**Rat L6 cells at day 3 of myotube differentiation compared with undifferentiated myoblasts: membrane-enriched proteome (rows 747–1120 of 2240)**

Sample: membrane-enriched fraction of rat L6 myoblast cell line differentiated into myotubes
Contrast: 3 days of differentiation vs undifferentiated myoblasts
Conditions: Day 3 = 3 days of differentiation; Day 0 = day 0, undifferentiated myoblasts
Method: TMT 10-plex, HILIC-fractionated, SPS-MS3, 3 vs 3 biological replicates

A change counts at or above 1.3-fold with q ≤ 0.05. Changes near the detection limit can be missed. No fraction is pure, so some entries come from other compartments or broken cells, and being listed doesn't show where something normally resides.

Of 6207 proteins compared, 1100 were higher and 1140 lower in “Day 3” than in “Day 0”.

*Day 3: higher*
Itsn1 (Intersectin-1): 1.6x; Lrrn4cl (Protein Lrrn4cl): 1.6x; Ecm1 (Extracellular matrix protein 1): 1.6x; Hspb8 (Heat shock protein beta-8): 1.6x; Commd1 (Commd1 protein): 1.6x; Nagk (N-acetyl-D-glucosamine kinase): 1.6x; Map2k7 (Isoform of Q4KSH7, Dual-specificity mitogen-activated protein kinase kinase 7): 1.6x; Pggt1b (Geranylgeranyl transferase type-1 subunit beta): 1.6x; Mecr (Enoyl-[acyl-carrier-protein] reductase, mitochondrial): 1.6x.
Tmem143 (Protein Tmem143): 1.6x; Ubxn1 (UBX domain-containing protein 1): 1.6x; Macf1 (Isoform of D3ZHV2, Microtubule-actin cross-linking factor 1): 1.6x; Tpm1 (Tropomyosin alpha-1 chain): 1.6x; Cpeb2 (Protein Cpeb2): 1.6x; Bmp1 (Metalloendopeptidase): 1.6x; Tomm34 (Mitochondrial import receptor subunit TOM34): 1.6x; Tjap1 (Protein Tjap1): 1.6x; Hint2 (Histidine triad nucleotide binding protein 2 (Predicted), isoform CRA_a): 1.6x.
Dbr1 (Debranching enzyme homolog 1 (S. cerevisiae)): 1.6x; Rpsa (Small ribosomal subunit protein uS2): 1.6x; Gstz1 (Maleylacetoacetate isomerase): 1.6x; Ppm1e (Protein phosphatase 1E): 1.6x; Mmp11 (Stromelysin-3): 1.6x; Hspg2 (Uncharacterized protein): 1.6x; Slc1a3 (Isoform of P24942, Amino acid transporter): 1.6x; Tagln (Isoform of P31232, Transgelin): 1.6x; Sco1 (Protein Sco1): 1.6x.
Inppl1 (Phosphatidylinositol 3,4,5-trisphosphate 5-phosphatase 2): 1.6x; Eif6 (Isoform of Q3KRD8, Eukaryotic translation initiation factor 6): 1.6x; Aldoa (Fructose-bisphosphate aldolase A): 1.6x; Nfs1 (Isoform of Q99P39, NFS1 nitrogen fixation 1 homolog (S. cerevisiae)): 1.6x; Aagab (Alpha- and gamma-adaptin-binding protein p34): 1.6x; Ltbp1 (Isoform of Q00918, Latent transforming growth factor beta binding protein 1): 1.6x; Rbm4 (Isoform of M0R9Q1, Protein Rbm4): 1.6x; Dmd (Dystrophin): 1.6x; Taco1 (Translational activator of cytochrome c oxidase 1): 1.6x.
Fermt3 (Fermt3 protein): 1.6x; Akt1s1 (AKT1 substrate 1 (Proline-rich) (Predicted), isoform CRA_d): 1.6x; Ttf1 (Homeobox protein Nkx-2.1): 1.6x; Golga3 (Protein Golga3): 1.6x; Sirt5 (NAD-dependent protein deacylase sirtuin-5, mitochondrial): 1.6x; Eif2b5 (Translation initiation factor eIF2B subunit epsilon): 1.6x; Tp53bp1 (Protein Tp53bp1): 1.6x; Pold3 (Protein Pold3): 1.6x; Klhl31 (Protein Klhl31): 1.6x.
Dnm1 (Dynamin-1): 1.6x; Tubb6 (Protein Tubb6): 1.6x; Uhrf1bp1 (Protein Uhrf1bp1): 1.6x; Anp32b (Acidic leucine-rich nuclear phosphoprotein 32 family member B): 1.6x; Pla2g6 (85/88 kDa calcium-independent phospholipase A2): 1.6x; Psmd13 (26S proteasome non-ATPase regulatory subunit 13): 1.6x; Erbb3 (Isoform of Q62799, Receptor protein-tyrosine kinase): 1.6x; Aprt (Adenine phosphoribosyltransferase): 1.6x; Leo1 (RNA polymerase-associated protein LEO1): 1.6x.
LOC100362453 (Serine/threonine-protein phosphatase): 1.6x; Gbas (Glioblastoma amplified sequence): 1.6x; Tbc1d10b (Protein Tbc1d10b): 1.6x; Spg21 (Isoform of Q5XIC4, Maspardin): 1.6x; Nbn (Isoform of Q9JIL9, Nibrin): 1.6x; Anxa7 (Annexin): 1.6x; Slc22a17 (Solute carrier family 22 member 17): 1.6x; Plekhf2 (Pleckstrin homology domain containing, family F (With FYVE domain) member 2): 1.6x; Clk1 (CDC-like kinase 1, isoform CRA_b): 1.6x.
Sbds (Ribosome maturation protein SBDS): 1.6x; Hsd17b7 (Isoform of Q62904, 3-keto-steroid reductase): 1.6x; Sspn (Protein Sspn): 1.6x; Fam98c (Protein Fam98c): 1.6x; Pnkp (Protein Pnkp): 1.6x; Slc8a1 (Isoform of Q01728, Sodium/calcium exchanger 1): 1.6x; Rad23a (Protein Rad23a): 1.6x; Ptgr2 (Prostaglandin reductase 2): 1.6x; Tmem132a (Isoform of Q80WF4, RCG47487, isoform CRA_b): 1.6x.
Mcts1 (Malignant T-cell-amplified sequence 1): 1.6x; Park7 (Isoform of O88767, Park7 protein): 1.6x; Faah (Fatty-acid amide hydrolase 1): 1.6x; Ppa2 (Protein Ppa2): 1.6x; Hspa4 (Heat shock 70 kDa protein 4): 1.6x; Lims1 (LIM and senescent cell antigen-like domains 1 isoform E): 1.6x; Me2 (Malic enzyme): 1.6x; Rnf20 (Protein Rnf20): 1.6x; Pmpca (Mitochondrial-processing peptidase subunit alpha): 1.6x.
Mtr (Isoform of Q9Z2Q4, 5-methyltetrahydrofolate-homocysteine methyltransferase, isoform CRA_b): 1.6x; Kif5b (Kinesin-1 heavy chain): 1.6x; Rtcb (RNA-splicing ligase RtcB homolog): 1.6x; Aldh2 (Aldehyde dehydrogenase, mitochondrial): 1.6x; Ids (Protein Ids): 1.6x; Map1a (Isoform of P34926, Microtubule-associated protein 1A): 1.6x; Gfer (FAD-linked sulfhydryl oxidase ALR): 1.6x; Commd10 (COMM domain containing 10): 1.6x; Ankrd40 (Ankrd40 protein): 1.6x.
Dguok (Isoform of D3ZDE4, Deoxyguanosine kinase (Predicted), isoform CRA_b): 1.6x; Orai1 (Calcium release-activated calcium channel protein 1): 1.6x; Hmgcs1 (Hydroxymethylglutaryl-CoA synthase, cytoplasmic): 1.6x; Anxa6 (Isoform of P48037, Annexin): 1.6x; Usp5 (Protein LOC100911959): 1.6x; Bles03 (UPF0696 protein C11orf68 homolog): 1.6x; Parn (Protein Parn): 1.6x; Tsfm (Elongation factor Ts, mitochondrial): 1.6x; Ptpn21 (Isoform of Q62728, Tyrosine-protein phosphatase non-receptor type 21): 1.6x.
Nhlrc3 (Protein Nhlrc3): 1.6x; Adamtsl4 (ADAMTS-like protein 4): 1.6x; Cst3 (Cystatin-C): 1.6x; Ppil3 (Peptidyl-prolyl cis-trans isomerase-like 3): 1.6x; Nes (Isoform of P21263, Nestin, isoform CRA_b): 1.6x; Tpm2 (Tropomyosin beta chain): 1.6x; Athl1 (Protein Athl1): 1.6x; Cul4a (Protein Cul4a): 1.6x; Trim25 (Protein Trim25): 1.6x.
Fam171a2 (Protein Fam171a2): 1.6x; Crip2 (Cysteine-rich protein 2): 1.5x; Pak1ip1 (PAK1 interacting protein 1): 1.5x; Urod (Isoform of P32362, Uroporphyrinogen decarboxylase): 1.5x; Vps28 (Vacuolar protein sorting-associated protein 28 homolog): 1.5x; Chrng (Acetylcholine receptor subunit gamma): 1.5x; Psmd7 (Proteasome (Prosome, macropain) 26S subunit, non-ATPase, 7 (Predicted)): 1.5x; Pdk2 (Isoform of Q64536,): 1.5x; Tmem160 (Protein Tmem160): 1.5x.
Rgs3 (Isoform of P49797, Regulator of G-protein-signaling 3): 1.5x; Mcat (Protein Mcat): 1.5x; Prkra (Isoform of Q4V8C7, Interferon-inducible double-stranded RNA-dependent protein kinase activator A): 1.5x; Snta1 (Protein Snta1): 1.5x; Tollip (Toll-interacting protein): 1.5x; Lgmn (Isoform of Q9R0J8, Legumain): 1.5x; Mecp2 (Methyl-CpG-binding protein 2): 1.5x; Mcrs1 (Microspherule protein 1): 1.5x; Optn (Isoform of Q8R5M4, Optineurin): 1.5x.
Camk2d (Calcium/calmodulin-dependent protein kinase type II subunit delta): 1.5x; Carkd (Isoform of D4AAT7, ATP-dependent (S)-NAD(P)H-hydrate dehydratase): 1.5x; Mapk8ip3 (C-Jun-amino-terminal kinase-interacting protein 3): 1.5x; Lars2 (Protein Lars2): 1.5x; Dok7 (Protein Dok7): 1.5x; Wfs1 (Protein Wfs1): 1.5x; Slc25a11 (Isoform of P97700, Mitochondrial 2-oxoglutarate/malate carrier protein): 1.5x; Cirbp (Cold-inducible RNA-binding protein): 1.5x; Pip4k2b (Phosphatidylinositol 5-phosphate 4-kinase type-2 beta): 1.5x.
Gnl1 (Guanine nucleotide-binding protein-like 1): 1.5x; Arvcf (Splicing regulator ARVCF): 1.5x; Drg2 (Protein Drg2): 1.5x; Parp3: 1.5x; Akap8l (Protein Akap8l): 1.5x; Ppp2cb (Serine/threonine-protein phosphatase 2A catalytic subunit beta isoform): 1.5x; Dhx15 (DEAH (Asp-Glu-Ala-His) box polypeptide 15 (Predicted), isoform CRA_b): 1.5x; Baiap2l1 (BAR/IMD domain-containing adapter protein 2-like 1): 1.5x; Asl (Isoform of P20673, Argininosuccinate lyase): 1.5x.
Plekhf1 (Pleckstrin homology domain-containing family F member 1): 1.5x; Dusp3 (MAGUK p55 subfamily member 3): 1.5x; Tom1l2 (Protein Tom1l2): 1.5x; Asun (Protein Asun): 1.5x; Trmu (Isoform of B1WC37, Mitochondrial tRNA-specific 2-thiouridylase 1): 1.5x; Klhl22 (Isoform of D3ZZC3, Kelch-like protein 22): 1.5x; Nans (N-acetylneuraminic acid synthase): 1.5x; Fbxl4 (F-box and leucine-rich repeat protein 4 (Predicted), isoform CRA_c): 1.5x; Oma1 (Metalloendopeptidase OMA1, mitochondrial): 1.5x.
Gdpd1 (Isoform of Q0VGK4, Glycerophosphodiester phosphodiesterase domain-containing protein 1): 1.5x; Dcun1d1 (DCN1-like protein): 1.5x; Daxx (Death domain-associated protein 6): 1.5x; Dscr3 (Down syndrome critical region gene 3 (Predicted), isoform CRA_c): 1.5x; Mpst (3-mercaptopyruvate sulfurtransferase): 1.5x; Qrich1 (Protein Qrich1): 1.5x; Rps6kb1 (Ribosomal protein S6 kinase beta-1): 1.5x; Sync (Protein Sync): 1.5x; Rcn2 (Reticulocalbin-2): 1.5x.
Decr1 (Isoform of Q64591, 2,4-dienoyl CoA reductase 1, mitochondrial, isoform CRA_a): 1.5x; Dab2ip (Isoform of Q6P730, Disabled homolog 2-interacting protein): 1.5x; Wars1 (Tryptophan--tRNA ligase, cytoplasmic): 1.5x; Rbm14 (Protein LOC100911677): 1.5x; Col4a3bp (Procollagen, type IV, alpha 3 (Goodpasture antigen) binding protein (Predicted), isoform CRA_a): 1.5x; Scai (Protein Scai): 1.5x; Cnpy2 (Canopy 2 homolog (Zebrafish)): 1.5x; Eef1d (Elongation factor 1-delta): 1.5x; Ethe1 (Ethylmalonic encephalopathy 1): 1.5x.
Lonp1 (Lon protease homolog, mitochondrial): 1.5x; Stard7 (Protein Stard7): 1.5x; Rgs12 (Isoform of O08774, Regulator of G-protein-signaling 12): 1.5x; Napa (Alpha-soluble NSF attachment protein): 1.5x; Fbxo4 (F-box only protein 4 (Predicted)): 1.5x; Lipa (Isoform of Q64194, Lipase): 1.5x; Vps39 (Isoform of A0A0G2KA50, Protein Vps39): 1.5x; Acss2 (Acyl-CoA synthetase short-chain family member 2 (Predicted)): 1.5x; Nae1 (Isoform of Q9Z1A5, NEDD8-activating enzyme E1 regulatory subunit): 1.5x.
Pdpr (Protein Pdpr): 1.5x; Reep5 (Receptor expression-enhancing protein 5): 1.5x; Gusb (Isoform of P06760, Beta-glucuronidase): 1.5x; Cpe (Carboxypeptidase E): 1.5x; Fermt2 (Protein Fermt2): 1.5x; Rmdn1 (Isoform of Q4G069, Regulator of microtubule dynamics protein 1): 1.5x; Kremen1 (Kremen protein 1): 1.5x.

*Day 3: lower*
Slc10a7 (Sodium/bile acid cotransporter 7): 1.7x; Hiat1 (Hippocampus abundant gene transcript 1): 1.7x; Tspan33 (Tetraspanin): 1.7x; Tpst2 (Protein-tyrosine sulfotransferase 2): 1.7x; H2aj (Histone H2A.J): 1.7x; Tmem165 (Putative divalent cation/proton antiporter TMEM165): 1.7x; Slc7a5 (Large neutral amino acids transporter small subunit 1): 1.7x; Ncapg (Protein Ncapg): 1.7x; Cers2 (Isoform of Q3T1K1, Longevity assurance homolog 2 (S. cerevisiae)): 1.7x; Prkar2b (cAMP-dependent protein kinase type II-beta regulatory subunit): 1.7x; Calhm2 (Calcium homeostasis modulator protein 2): 1.7x; Crls1 (Cardiolipin synthase (CMP-forming)): 1.7x; Adcy7 (Adenylate cyclase 7): 1.7x; Ckap4 (Cytoskeleton-associated protein 4 (Predicted)): 1.7x; Rgs19 (Regulator of G-protein signaling 19): 1.7x; Fndc3b (Protein Fndc3b): 1.7x; Slc39a1 (Protein Slc39a1): 1.7x; Pgm2l1 (Protein Pgm2l1): 1.7x; Gsg2 (Protein Gsg2): 1.7x; Atp6ap2 (Renin receptor): 1.7x.
Duoxa1 (Protein Duoxa1): 1.7x; Dusp11 (RNA/RNP complex-1-interacting phosphatase): 1.7x; Them6 (Protein THEM6): 1.7x; Zfp800 (Protein Zfp800): 1.7x; Chtf18 (Protein Chtf18): 1.7x; Ddx54 (Protein Ddx54): 1.7x; Tmem119 (Protein Tmem119): 1.7x; Cyr61 (Isoform of Q9ES72, Cysteine rich protein 61): 1.7x; Glce (Protein Glce): 1.7x; Cystm1 (Isoform of D4A713, Protein Cystm1): 1.7x; Arhgap29 (Isoform of Q5PQJ5, Rho GTPase activating protein 29): 1.7x; Chst3 (Isoform of Q9QZL2, Sulfotransferase): 1.7x; Tmem87b (Protein Tmem87b): 1.7x; Znf574 (Zinc finger protein 574): 1.7x; Yes1 (Tyrosine-protein kinase Yes): 1.7x; Ssr1 (Isoform of Q7TPJ0, Signal sequence receptor, alpha): 1.7x; Elovl5 (Very long chain fatty acid elongase 5): 1.7x; Nagpa (Protein Nagpa): 1.7x; Kansl1 (Protein Kansl1): 1.7x; Car9 (Carbonic anhydrase 9 (Predicted), isoform CRA_a): 1.7x.
Slc39a14 (Protein Slc39a14): 1.7x; LOC100911196 (Protein LOC100911196): 1.7x; Ccdc71l (Protein Ccdc71l): 1.7x; Tm9sf1 (Transmembrane 9 superfamily member 1): 1.7x; Aebp1 (Adipocyte enhancer-binding protein 1): 1.7x; Slc29a3 (Equilibrative nucleoside transporter 3): 1.7x; Ubxn8 (Protein Ubxn8): 1.7x; Rrp1 (Protein Rrp1): 1.7x; Rab30 (Protein Rab30): 1.7x; Yif1b (Isoform of Q6PEC3, Protein YIF1B): 1.7x; Ftsj3 (pre-rRNA 2'-O-ribose RNA methyltransferase FTSJ3): 1.7x; Twf1 (Twinfilin-1): 1.7x; Chd3 (Protein Chd3): 1.7x; Dpy19l1 (Protein C-mannosyl-transferase DPY19L1): 1.7x; Fam234b (Protein FAM234B): 1.7x; Ccdc8 (Coiled-coil domain-containing protein 8): 1.7x; Abcd3 (Isoform of P16970, ATP-binding cassette sub-family D member 3): 1.7x; Yipf3 (Protein YIPF3): 1.7x; Rad21 (Protein Rad21): 1.7x; Srsf5 (Serine/arginine-rich splicing factor 5): 1.7x.
Ubac2 (Phosphoglycerate dehydrogenase like 1): 1.7x; Extl3 (Exostoses (Multiple)-like 3, isoform CRA_a): 1.7x; LOC679811 (Protein LOC679811): 1.7x; Sptlc2 (Serine palmitoyltransferase 2): 1.7x; Gas1 (Protein Gas1): 1.7x; RGD1563348 (Protein RGD1563348): 1.7x; Frs2 (Protein Frs2): 1.7x; Ccdc86 (Coiled-coil domain-containing protein 86): 1.7x; Nup153 (Isoform of P49791, Nuclear pore complex protein Nup153): 1.7x; Cap1 (Adenylyl cyclase-associated protein 1): 1.7x; Rap2a (Protein Rap2a): 1.7x; Abcd1 (ATP-binding cassette sub-family D member 1): 1.7x; Pdgfrb (Platelet-derived growth factor receptor beta): 1.7x; Tmem67 (Isoform of P0C152, Meckelin): 1.7x; Sp100 (Protein Sp100): 1.7x; Tmem104 (Protein Tmem104): 1.7x; Coro1c (Coronin): 1.7x; Ccdc109b (Protein Ccdc109b): 1.7x; Zfp106 (Protein Zfp106): 1.7x; RGD1559904 (Protein RGD1559904): 1.7x.
Arl15 (Protein Arl15): 1.7x; Dnajc15 (DnaJ (Hsp40) homolog, subfamily C, member 15 (Predicted), isoform CRA_a): 1.7x; Naglu (Protein Naglu): 1.7x; Zdhhc7 (Palmitoyltransferase ZDHHC7): 1.7x; Ldlr (Isoform of P35952, Low density lipoprotein receptor, isoform CRA_a): 1.7x; Lmnb1 (Isoform of P70615, Lamin-B1): 1.7x; Tacc1 (Protein Tacc1): 1.7x; Tm7sf3 (Transmembrane 7 superfamily member 3): 1.7x; C1galt1c1 (C1GALT1-specific chaperone 1): 1.7x; C1galt1 (Isoform of Q9JJ05, Glycoprotein-N-acetylgalactosamine 3-beta-galactosyltransferase 1): 1.7x; Prkdc (Protein Prkdc): 1.7x; Fus (Fusion, derived from t(1216) malignant liposarcoma (Human)): 1.6x; Fam3a (Fam3a protein): 1.6x; Tpbg (Trophoblast glycoprotein): 1.6x; Ddx50 (Protein Ddx50): 1.6x; Adss (Adenylosuccinate synthetase isozyme 2): 1.6x; Sec61b (Protein Sec61b): 1.6x; Tpd52 (Protein Tpd52): 1.6x; Fosl2 (Fos-related antigen 2): 1.6x; Lnp (Limb and neural patterns): 1.6x.
Ormdl2 (ORM1-like 2 (S. cerevisiae) (Predicted), isoform CRA_a): 1.6x; Eif2ak3 (Eukaryotic translation initiation factor 2-alpha kinase 3): 1.6x; Cers5 (Longevity assurance homolog 5 (S. cerevisiae) (Predicted), isoform CRA_a): 1.6x; Gnptab (Protein Gnptab): 1.6x; Ahctf1 (Protein Ahctf1): 1.6x; Tmem214 (Transmembrane protein 214): 1.6x; Dpysl3 (Dihydropyrimidinase-related protein 3): 1.6x; Agpat4 (Isoform of Q924S1, 1-acyl-sn-glycerol-3-phosphate acyltransferase delta): 1.6x; Armcx3 (Isoform of Q5XID7, Armadillo repeat-containing X-linked protein 3): 1.6x; Elovl1 (Elongation of very long chain fatty acids protein): 1.6x; Nom1 (Protein Nom1): 1.6x; Lrp4 (Low-density lipoprotein receptor-related protein 4): 1.6x; Apobec3b (Isoform of P60705, Protein Apobec3b): 1.6x; Pycr1 (Pyrroline-5-carboxylate reductase): 1.6x; Bcl2l12 (BCL2-like 12 (Proline rich) (Predicted)): 1.6x; Smim19 (Protein Smim19): 1.6x; Cbx3 (Chromobox homolog 3 (HP1 gamma homolog, Drosophila)): 1.6x; Cad (DNA fragmentation factor subunit beta): 1.6x; Hmgb2 (High mobility group protein B2): 1.6x; Tmpo (Lamina-associated polypeptide 2, isoform beta): 1.6x.
Ripor2 (Rho family-interacting cell polarization regulator 2): 1.6x; Ccdc126 (Ccdc126 protein): 1.6x; Mcl1 (Induced myeloid leukemia cell differentiation protein Mcl-1 homolog): 1.6x; Utp3 (Something about silencing protein 10): 1.6x; Ewsr1 (Protein Ewsr1): 1.6x; Kif11 (Kinesin-like protein): 1.6x; Qpctl (Glutaminyl-peptide cyclotransferase-like): 1.6x; Clcc1 (Chloride channel CLIC-like protein 1): 1.6x; Serpinh1 (Isoform of P29457, Serine (Or cysteine) proteinase inhibitor, clade H, member 1, isoform CRA_b): 1.6x; Dpy19l3 (Protein Dpy19l3): 1.6x; Sptlc1 (Serine palmitoyltransferase 1): 1.6x; RGD1311458 (Protein RGD1311458): 1.6x; Asf1a (ASF1 anti-silencing function 1 homolog A (S. cerevisiae) (Predicted), isoform CRA_a): 1.6x; Morf4l2 (Mortality factor 4-like protein 2): 1.6x; Ttc28 (Protein Ttc28): 1.6x; Gpat4 (1-acylglycerol-3-phosphate O-acyltransferase 6 (Lysophosphatidic acid acyltransferase, zeta)): 1.6x; Baiap2 (Isoform of Q6GMN2, Brain-specific angiogenesis inhibitor 1-associated protein 2): 1.6x; Postn (Periostin, osteoblast specific factor (Predicted), isoform CRA_a): 1.6x; Tmx1 (Protein Tmx1): 1.6x; Scaf11 (Protein LOC688906): 1.6x.
Rin2 (Protein Rin2): 1.6x; Ybx1 (Isoform of P62961, Uncharacterized protein): 1.6x; Tm9sf4 (Isoform of Q4KLL4, Transmembrane 9 superfamily member 4): 1.6x; Slc25a1 (Tricarboxylate transport protein, mitochondrial): 1.6x; Met (Isoform of P97523, Receptor protein-tyrosine kinase): 1.6x; Cyp39a1 (Cytochrome P450, family 39, subfamily a, polypeptide 1 (Predicted), isoform CRA_a): 1.6x; Plcg1 (Isoform of P10686, Phosphoinositide phospholipase C): 1.6x; Tpd52l2 (Tumor protein D54): 1.6x; Uxs1 (UDP-glucuronic acid decarboxylase 1): 1.6x; Riox1 (Ribosomal oxygenase 1): 1.6x; Txndc11 (Protein Txndc11): 1.6x; Abcc3 (ATP-binding cassette sub-family C member 3): 1.6x; Sec22b (Vesicle-trafficking protein SEC22b): 1.6x; Erlin2 (Erlin-2): 1.6x; Mgat5 (Isoform of Q08834, Alpha-1,6-mannosyl-glycoprotein 6-beta-N-acetylglucosaminyltransferase): 1.6x; F2r (Proteinase-activated receptor 1): 1.6x; Rpl18 (Isoform of P12001, 60S ribosomal protein L18): 1.6x; Rps15 (Small ribosomal subunit protein uS19): 1.6x; Praf2 (Protein Praf2): 1.6x; Tmtc2 (Protein Tmtc2): 1.6x.
Acvr1 (Isoform of P80201, Serine/threonine-protein kinase receptor): 1.6x; Snrpd1 (Protein Snrpd1): 1.6x; Evc (Protein Evc): 1.6x; Spred1 (Protein Spred1): 1.6x; Ppwd1 (Peptidylprolyl isomerase domain and WD repeat containing 1 (Predicted)): 1.6x; Pole (DNA polymerase): 1.6x; Nipa1 (Protein Nipa1): 1.6x; Epha3 (Isoform of O08680, Ephrin type-A receptor 3): 1.6x; Cmtm7 (Protein Cmtm7): 1.6x; Itga5 (Integrin alpha 5 (Mapped)): 1.6x; Afg3l1 (Protein Afg3l1): 1.6x; Fstl1 (Isoform of Q62632, Follistatin-related protein 1): 1.6x; Rpl7 (Isoform of P05426, 60S ribosomal protein L7): 1.6x; Acsl4 (Long-chain-fatty-acid--CoA ligase 4): 1.6x; Flnb (Protein Flnb): 1.6x; Cald1 (Isoform of Q62736, Caldesmon 1, isoform CRA_b): 1.6x; Fancd2 (Isoform of Q6IV68, Fanconi anemia group D2 protein homolog): 1.6x; Atf6 (Cyclic AMP-dependent transcription factor ATF-6 alpha): 1.6x; Rpl15 (Large ribosomal subunit protein eL15): 1.6x; LOC100911576 (Isoform of G3V9R8, Heterogeneous nuclear ribonucleoprotein C): 1.6x.
Pnmal1 (Protein Pnmal1): 1.6x; MGC108823 (Interferon-gamma-inducible GTPase Ifgga3 protein): 1.6x; Cln6 (Protein Cln6): 1.6x; Vsig10 (Protein Vsig10): 1.6x; Sfxn1 (Isoform of Q63965, Sideroflexin): 1.6x; Bet1 (BET1 homolog): 1.6x; Sec11a (Signal peptidase complex catalytic subunit SEC11A): 1.6x.